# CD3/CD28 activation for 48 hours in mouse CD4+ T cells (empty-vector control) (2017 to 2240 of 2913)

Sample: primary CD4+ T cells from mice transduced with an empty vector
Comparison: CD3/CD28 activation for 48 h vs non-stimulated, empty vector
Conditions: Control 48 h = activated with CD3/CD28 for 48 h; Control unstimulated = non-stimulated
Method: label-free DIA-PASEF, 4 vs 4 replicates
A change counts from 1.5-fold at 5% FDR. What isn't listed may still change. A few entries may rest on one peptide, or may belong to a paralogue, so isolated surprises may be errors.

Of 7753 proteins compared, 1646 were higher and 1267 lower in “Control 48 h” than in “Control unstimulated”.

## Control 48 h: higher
Fam8a1, Family with sequence similarity 8, member A1 [1.8-fold, 4/4 agree]
Anapc16, Anaphase-promoting complex subunit 16 [1.8-fold, 4/4 agree]
Uqcr11, Cytochrome b-c1 complex subunit 10 [1.8-fold, 4/4 agree]
Lyar, Cell growth-regulating nucleolar protein [1.8-fold, 4/4 agree]
Gcsh, Glycine cleavage system H protein, mitochondrial [1.8-fold, 4/4 agree]
Jmjd6, Bifunctional arginine demethylase and lysyl-hydroxylase JMJD6 [1.8-fold, 4/4 agree]
Mtatp6, ATP synthase F(0) complex subunit a [1.8-fold, 4/4 agree]
Ddx21, Nucleolar RNA helicase 2 [1.8-fold, 4/4 agree]
Pigs, GPI-anchor transamidase component PIGS [1.8-fold, 4/4 agree]
Grk5, G protein-coupled receptor kinase 5 [1.8-fold, 4/4 agree]
Ctdnep1, CTD nuclear envelope phosphatase 1 [1.8-fold, 4/4 agree]
Fastkd2, FAST kinase domain-containing protein 2, mitochondrial [1.7-fold, 4/4 agree]
Cyp51a1, Lanosterol 14-alpha demethylase [1.7-fold, 4/4 agree]
Trmu, Mitochondrial tRNA-specific 2-thiouridylase 1 [1.7-fold, 4/4 agree]
Gtf2h3, General transcription factor IIH subunit 3 [1.7-fold, 4/4 agree]
Sypl, Synaptophysin-like protein [1.7-fold, 4/4 agree]
Tmed10, Transmembrane emp24 domain-containing protein 10 [1.7-fold, 4/4 agree]
Atg2b, Autophagy-related protein 2 homolog B [1.7-fold, 4/4 agree]
Arl8a, ADP-ribosylation factor-like protein 8A [1.7-fold, 4/4 agree]
Ngdn, Neuroguidin [1.7-fold, 4/4 agree]
Mrpl43, Mitochondrial ribosomal protein L43 [1.7-fold, 4/4 agree]
Chd7, Chromodomain-helicase-DNA-binding protein 7 [1.7-fold, 4/4 agree]
Qtrt2, Queuine tRNA-ribosyltransferase accessory subunit 2 [1.7-fold, 4/4 agree]
Sptlc2, Serine palmitoyltransferase 2 [1.7-fold, 4/4 agree]
Erlec1, Endoplasmic reticulum lectin 1 [1.7-fold, 4/4 agree]
Plxdc2, Plexin domain-containing protein 2 [1.7-fold, 4/4 agree]
Espl1, Separin [1.7-fold, 4/4 agree]
Ppic, Peptidyl-prolyl cis-trans isomerase C [1.7-fold, 4/4 agree]
Ezh1, Histone-lysine N-methyltransferase EZH1 [1.7-fold, 4/4 agree]
Slc25a13, Electrogenic aspartate/glutamate antiporter SLC25A13, mitochondrial [1.7-fold, 4/4 agree]
Ndufa6, NADH dehydrogenase [ubiquinone] 1 alpha subcomplex subunit 6 [1.7-fold, 4/4 agree]
Pigu, GPI-anchor transamidase component PIGU [1.7-fold, 4/4 agree]
Tstd3, Thiosulfate sulfurtransferase/rhodanese-like domain-containing protein 3 [1.7-fold, 4/4 agree]
Nup35, Nucleoporin NUP35 [1.7-fold, 4/4 agree]
Lclat1, Lysocardiolipin acyltransferase 1 [1.7-fold, 4/4 agree]
Polr1d, DNA-directed RNA polymerases I and III subunit RPAC2 [1.7-fold, 4/4 agree]
Nup43, Nucleoporin Nup43 [1.7-fold, 4/4 agree]
Zc3h8, Zinc finger CCCH domain-containing protein 8 [1.7-fold, 4/4 agree]
Cox11, Cytochrome c oxidase assembly protein COX11, mitochondrial [1.7-fold, 4/4 agree]
Gabarapl1, Gamma-aminobutyric acid receptor-associated protein-like 1 [1.7-fold, 4/4 agree]
Mvp, Major vault protein [1.7-fold, 4/4 agree]
Uqcc2, Ubiquinol-cytochrome c reductase complex assembly factor 2 [1.7-fold, 4/4 agree]
Dcaf15, DDB1- and CUL4-associated factor 15 [1.7-fold, 4/4 agree]
Rpl38, Large ribosomal subunit protein eL38 [1.7-fold, 4/4 agree]
Ogfod1, Prolyl 3-hydroxylase OGFOD1 [1.7-fold, 4/4 agree]
Uqcc5, Ubiquinol-cytochrome c reductase complex assembly factor 5 [1.7-fold, 4/4 agree]
Bysl, Bystin [1.7-fold, 4/4 agree]
Il4r, Interleukin-4 receptor subunit alpha [1.7-fold, 4/4 agree]
Ssr1, Translocon-associated protein subunit alpha [1.7-fold, 4/4 agree]
Susd3, Sushi domain-containing protein 3 [1.7-fold, 4/4 agree]
Oxa1l, Mitochondrial inner membrane protein OXA1L [1.7-fold, 4/4 agree]
Gna11, Guanine nucleotide-binding protein subunit alpha-11 [1.7-fold, 4/4 agree]
1110059E24Rik, RIKEN cDNA 1110059E24 gene [1.7-fold, 4/4 agree]
Cenpv, Centromere protein V [1.7-fold, 4/4 agree]
Dnaja1, DnaJ homolog subfamily A member 1 [1.7-fold, 4/4 agree]
Nufip1, FMR1-interacting protein NUFIP1 [1.7-fold, 4/4 agree]
Gfer, FAD-linked sulfhydryl oxidase ALR [1.7-fold, 4/4 agree]
Ccdc90b, Coiled-coil domain-containing protein 90B, mitochondrial [1.7-fold, 4/4 agree]
P4hb, Protein disulfide-isomerase [1.7-fold, 4/4 agree]
Pigo, GPI ethanolamine phosphate transferase 3, catalytic subunit [1.7-fold, 4/4 agree]
Cers5, Ceramide synthase 5 [1.7-fold, 4/4 agree]
B3galt6, Beta-1,3-galactosyltransferase 6 [1.7-fold, 4/4 agree]
Tmed4, Transmembrane emp24 domain-containing protein 4 [1.7-fold, 4/4 agree]
Dock5, Dedicator of cytokinesis protein 5 [1.7-fold, 4/4 agree]
Atp13a3, Polyamine-transporting ATPase 13A3 [1.7-fold, 4/4 agree]
Rrs1, Ribosome biogenesis regulatory protein homolog [1.7-fold, 4/4 agree]
Snrnp48, U11/U12 small nuclear ribonucleoprotein 48 kDa protein [1.7-fold, 4/4 agree]
Abcb10, ATP-binding cassette sub-family B member 10, mitochondrial [1.7-fold, 4/4 agree]
Mgat2, Alpha-1,6-mannosyl-glycoprotein 2-beta-N-acetylglucosaminyltransferase [1.7-fold, 4/4 agree]
Abcb7, Iron-sulfur clusters transporter ABCB7, mitochondrial [1.7-fold, 4/4 agree]
Zdhhc20, Palmitoyltransferase ZDHHC20 [1.7-fold, 4/4 agree]
Atp6ap2, Renin receptor [1.7-fold, 4/4 agree]
Sirt4, NAD-dependent protein lipoamidase sirtuin-4, mitochondrial [1.7-fold, 4/4 agree]
Parl, Presenilin-associated rhomboid-like protein, mitochondrial [1.7-fold, 4/4 agree]
Pop1, Processing of 1, ribonuclease P/MRP family, (S. cerevisiae) [1.7-fold, 4/4 agree]
Atp2a2, Sarcoplasmic/endoplasmic reticulum calcium ATPase 2 [1.7-fold, 4/4 agree]
Ergic3, Endoplasmic reticulum-Golgi intermediate compartment protein 3 [1.7-fold, 4/4 agree]
Ndufb1, NADH dehydrogenase [ubiquinone] 1 beta subcomplex subunit 1 [1.7-fold, 4/4 agree]
Mrpl35, Large ribosomal subunit protein bL35m [1.7-fold, 4/4 agree]
Mtco1, Cytochrome c oxidase subunit 1 [1.7-fold, 4/4 agree]
Tvp23b, Golgi apparatus membrane protein TVP23 homolog B [1.7-fold, 4/4 agree]
Igf2bp2, Insulin-like growth factor 2 mRNA-binding protein 2 [1.7-fold, 3/3 agree]
Mipep, Mitochondrial intermediate peptidase [1.7-fold, 4/4 agree]
Ncf4, Neutrophil cytosol factor 4 [1.7-fold, 4/4 agree]
Vtn, Vitronectin [1.7-fold, 4/4 agree]
Gspt2, Eukaryotic peptide chain release factor GTP-binding subunit ERF3B [1.7-fold, 4/4 agree]
Pcgf6, Polycomb group RING finger protein 6 [1.7-fold, 4/4 agree]
Utp4, U3 small nucleolar RNA-associated protein 4 homolog [1.7-fold, 4/4 agree]
Pitrm1, Presequence protease, mitochondrial [1.7-fold, 4/4 agree]
Gemin4, Gem (Nuclear organelle) associated protein 4 [1.7-fold, 4/4 agree]
Rbfa, Putative ribosome-binding factor A, mitochondrial [1.7-fold, 4/4 agree]
Myh10, Myosin-10 [1.7-fold, 4/4 agree]
Fdx2, Ferredoxin-2, mitochondrial [1.7-fold, 4/4 agree]
Pigk, GPI-anchor transamidase [1.7-fold, 4/4 agree]
P4ha1, Prolyl 4-hydroxylase subunit alpha-1 [1.7-fold, 4/4 agree]
Polk, DNA polymerase kappa [1.7-fold, 4/4 agree]
Abcf2, ATP-binding cassette sub-family F member 2 [1.7-fold, 4/4 agree]
Zfp280b, Zinc finger protein 280B [1.7-fold, 4/4 agree]
Pop7, Ribonuclease P protein subunit p20 [1.7-fold, 4/4 agree]
Sco1, Protein SCO1 homolog, mitochondrial [1.7-fold, 4/4 agree]
Tet2, Methylcytosine dioxygenase TET2 [1.7-fold, 4/4 agree]
Ssr2, Translocon-associated protein subunit beta [1.7-fold, 4/4 agree]
Rdh13, Retinol dehydrogenase 13 [1.7-fold, 4/4 agree]
Tmem167a, Protein kish-A [1.7-fold, 4/4 agree]
Mtx1, Metaxin-1 [1.7-fold, 4/4 agree]
Ifrd2, Interferon-related developmental regulator 2 [1.7-fold, 4/4 agree]
B3gat3, Galactosylgalactosylxylosylprotein 3-beta-glucuronosyltransferase 3 [1.7-fold, 4/4 agree]
Ube2j2, Ubiquitin-conjugating enzyme E2 J2 [1.7-fold, 4/4 agree]
Rab2b, Ras-related protein Rab-2B [1.7-fold, 4/4 agree]
Rps24, Small ribosomal subunit protein eS24 [1.7-fold, 4/4 agree]
Stambp, STAM-binding protein [1.7-fold, 4/4 agree]
Eef2kmt, Protein-lysine N-methyltransferase EEF2KMT [1.7-fold, 4/4 agree]

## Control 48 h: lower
Fam107b, Protein FAM107B [1.6-fold, 4/4 agree]
Gbp2, Guanylate-binding protein 2 [1.6-fold, 4/4 agree]
Ubr7, Putative E3 ubiquitin-protein ligase UBR7 [1.6-fold, 4/4 agree]
Sarnp, SAP domain-containing ribonucleoprotein [1.6-fold, 4/4 agree]
Osgep, tRNA N6-adenosine threonylcarbamoyltransferase [1.6-fold, 4/4 agree]
Egln1, Egl nine homolog 1 [1.6-fold, 4/4 agree]
Wrn, Bifunctional 3'-5' exonuclease/ATP-dependent helicase WRN [1.6-fold, 4/4 agree]
Sorl1, Sortilin-related receptor [1.6-fold, 4/4 agree]
Dlgap5, DLG associated protein 5 [1.6-fold, 4/4 agree]
Osbpl5, Oxysterol-binding protein-related protein 5 [1.6-fold, 2/2 agree]
Tubb5, Tubulin beta-5 chain [1.6-fold, 4/4 agree]
Rlf, Rearranged L-myc fusion sequence [1.6-fold, 4/4 agree]
Bcl7c, B-cell CLL/lymphoma 7 protein family member C [1.6-fold, 4/4 agree]
Atp1b1, Sodium/potassium-transporting ATPase subunit beta-1 [1.6-fold, 4/4 agree]
Dnm2, Dynamin-2 [1.6-fold, 4/4 agree]
Rpa1, Replication protein A 70 kDa DNA-binding subunit [1.6-fold, 4/4 agree]
Impa1, Inositol-1-monophosphatase [1.6-fold, 4/4 agree]
Rhoa, Transforming protein RhoA [1.6-fold, 4/4 agree]
Sun2, SUN domain-containing protein 2 [1.6-fold, 4/4 agree]
Rock1, Rho-associated protein kinase 1 [1.6-fold, 4/4 agree]
Fli1, Friend leukemia integration 1 transcription factor [1.6-fold, 4/4 agree]
Cfap20, Cilia- and flagella-associated protein 20 [1.6-fold, 4/4 agree]
C2cd5, C2 domain-containing protein 5 [1.6-fold, 4/4 agree]
Lysmd1, LysM and putative peptidoglycan-binding domain-containing protein 1 [1.6-fold, 4/4 agree]
Hmbs, Porphobilinogen deaminase [1.6-fold, 4/4 agree]
Phf3, PHD finger protein 3 [1.6-fold, 4/4 agree]
Pxmp4, Peroxisomal membrane protein 4 [1.6-fold, 3/3 agree]
Grk2, Beta-adrenergic receptor kinase 1 [1.6-fold, 4/4 agree]
Pxk, PX domain-containing protein kinase-like protein [1.6-fold, 4/4 agree]
Saal1, Protein SAAL1 [1.6-fold, 4/4 agree]
Nfatc2ip, NFATC2-interacting protein [1.6-fold, 4/4 agree]
Hsd11b1, 11-beta-hydroxysteroid dehydrogenase 1 [1.6-fold, 4/4 agree]
Sgsh, Heparan N-sulfatase [1.6-fold, 4/4 agree]
Cdca7l, Cell division cycle-associated 7-like protein [1.6-fold, 4/4 agree]
Fuca1, Tissue alpha-L-fucosidase [1.6-fold, 4/4 agree]
Snx6, Sorting nexin-6 [1.6-fold, 4/4 agree]
Chmp2a, Charged multivesicular body protein 2a [1.6-fold, 4/4 agree]
Mcm3, DNA replication licensing factor MCM3 [1.6-fold, 4/4 agree]
Rad23b, UV excision repair protein RAD23 homolog B [1.6-fold, 4/4 agree]
Ing4, Inhibitor of growth protein 4 [1.6-fold, 4/4 agree]
Zfp874b, Regulator of sex-limitation candidate 16 [1.6-fold, 4/4 agree]
Ly6c1, Lymphocyte antigen 6C1 [1.6-fold, 4/4 agree]
Phgdh, D-3-phosphoglycerate dehydrogenase [1.6-fold, 4/4 agree]
Prdx1, Peroxiredoxin-1 [1.6-fold, 4/4 agree]
Rassf5, Ras association domain-containing protein 5 [1.6-fold, 4/4 agree]
Siae, Sialate O-acetylesterase [1.6-fold, 4/4 agree]
Rbm3, RNA-binding protein 3 [1.6-fold, 4/4 agree]
Acad12, Acyl-Coenzyme A dehydrogenase family, member 12 [1.6-fold, 3/3 agree]
Ncor1, Nuclear receptor co-repressor 1 [1.6-fold, 4/4 agree]
Tpm4, Tropomyosin alpha-4 chain [1.6-fold, 4/4 agree]
Cdk5, Cyclin-dependent kinase 5 [1.6-fold, 4/4 agree]
Q80X32, UPF0461 protein C5orf24 homolog [1.6-fold, 4/4 agree]
Dok2, Docking protein 2 [1.6-fold, 4/4 agree]
Tbcb, Tubulin-folding cofactor B [1.6-fold, 4/4 agree]
Dnajc8, DnaJ homolog subfamily C member 8 [1.6-fold, 4/4 agree]
Rps6ka4, Ribosomal protein S6 kinase alpha-4 [1.6-fold, 4/4 agree]
Hpf1, Histone PARylation factor 1 [1.6-fold, 4/4 agree]
Gpalpp1, GPALPP motifs-containing protein 1 [1.6-fold, 4/4 agree]
Abi1, Abl interactor 1 [1.6-fold, 4/4 agree]
Lsr, Lipolysis stimulated lipoprotein receptor [1.6-fold, 3/3 agree]
Gapdhs, Glyceraldehyde-3-phosphate dehydrogenase, testis-specific [1.6-fold, 4/4 agree]
Dffb, DNA fragmentation factor subunit beta [1.6-fold, 4/4 agree]
Mcm2, DNA replication licensing factor MCM2 [1.6-fold, 4/4 agree]
Tspo, Translocator protein [1.6-fold, 4/4 agree]
Incenp, Inner centromere protein [1.6-fold, 4/4 agree]
Arid1b, AT-rich interactive domain-containing protein 1B [1.6-fold, 4/4 agree]
Clic4, Chloride intracellular channel protein 4 [1.6-fold, 4/4 agree]
Zfp825, Zinc finger protein 825 [1.6-fold, 4/4 agree]
Sin3a, Paired amphipathic helix protein Sin3a [1.6-fold, 4/4 agree]
Tkfc, Triokinase/FMN cyclase [1.6-fold, 4/4 agree]
Itpr3, Inositol 1,4,5-trisphosphate-gated calcium channel ITPR3 [1.6-fold, 4/4 agree]
Myo18a, Unconventional myosin-XVIIIa [1.6-fold, 4/4 agree]
Sap30l, Histone deacetylase complex subunit SAP30L [1.6-fold, 4/4 agree]
Haus7, HAUS augmin-like complex subunit 7 [1.6-fold, 4/4 agree]
Abl1, Tyrosine-protein kinase ABL1 [1.6-fold, 4/4 agree]
Lcp1, Plastin-2 [1.6-fold, 4/4 agree]
Rnaseh2a, Ribonuclease H2 subunit A [1.6-fold, 4/4 agree]
Ntan1, Protein N-terminal asparagine amidohydrolase [1.6-fold, 4/4 agree]
Wdtc1, WD and tetratricopeptide repeats protein 1 [1.6-fold, 4/4 agree]
Rbm43, RNA-binding protein 43 [1.6-fold, 3/3 agree]
Cyfip2, Cytoplasmic FMR1-interacting protein 2 [1.6-fold, 4/4 agree]
Ikzf1, IKAROS family zinc finger 1 [1.6-fold, 4/4 agree]
Bicra, BRD4-interacting chromatin-remodeling complex-associated protein [1.6-fold, 4/4 agree]
Epb41l2, Epb4.1l2 protein [1.6-fold, 4/4 agree]
Bin1, Bridging integrator 1 [1.6-fold, 4/4 agree]
Prdm2, PR domain containing 2, with ZNF domain [1.6-fold, 4/4 agree]
Sytl1, Synaptotagmin-like 1 [1.6-fold, 4/4 agree]
Cbx5, Chromobox protein homolog 5 [1.6-fold, 4/4 agree]
Msh6, DNA mismatch repair protein Msh6 [1.6-fold, 4/4 agree]
Ccdc12, Coiled-coil domain-containing protein 12 [1.6-fold, 4/4 agree]
Cep120, Centrosomal protein of 120 kDa [1.6-fold, 4/4 agree]
Kif22, Kinesin-like protein KIF22 [1.6-fold, 4/4 agree]
Setx, Probable helicase senataxin [1.6-fold, 4/4 agree]
Taf11, Transcription initiation factor TFIID subunit 11 [1.6-fold, 4/4 agree]
St6gal1, Beta-galactoside alpha-2,6-sialyltransferase 1 [1.6-fold, 3/3 agree]
Pnkp, Polynucleotide kinase 3'- phosphatase [1.6-fold, 4/4 agree]
Myl12a, Myosin, light chain 12A, regulatory, non-sarcomeric [1.6-fold, 4/4 agree]
Lsm2, U6 snRNA-associated Sm-like protein LSm2 [1.6-fold, 4/4 agree]
Ywhaz, 14-3-3 protein zeta/delta [1.6-fold, 4/4 agree]
Sema4d, Semaphorin-4D [1.6-fold, 4/4 agree]
Ppp1r13b, Apoptosis-stimulating of p53 protein 1 [1.6-fold, 4/4 agree]
Ctsc, Dipeptidyl peptidase 1 [1.6-fold, 4/4 agree]
Taf8, Transcription initiation factor TFIID subunit 8 [1.6-fold, 4/4 agree]
Ppp2r5a, Serine/threonine-protein phosphatase 2A 56 kDa regulatory subunit alpha isoform [1.6-fold, 4/4 agree]
Nr3c1, Glucocorticoid receptor [1.6-fold, 4/4 agree]
Sesn3, Sestrin-3 [1.6-fold, 4/4 agree]
Ppp1r7, Protein phosphatase 1 regulatory subunit 7 [1.6-fold, 4/4 agree]
Carmil2, Capping protein regulator and myosin 1 linker 2 [1.6-fold, 4/4 agree]
Top2b, DNA topoisomerase 2-beta [1.6-fold, 4/4 agree]
Chd2, Chromodomain-helicase-DNA-binding protein 2 [1.6-fold, 4/4 agree]
Urod, Uroporphyrinogen decarboxylase [1.6-fold, 4/4 agree]
Snap29, Synaptosomal-associated protein 29 [1.6-fold, 4/4 agree]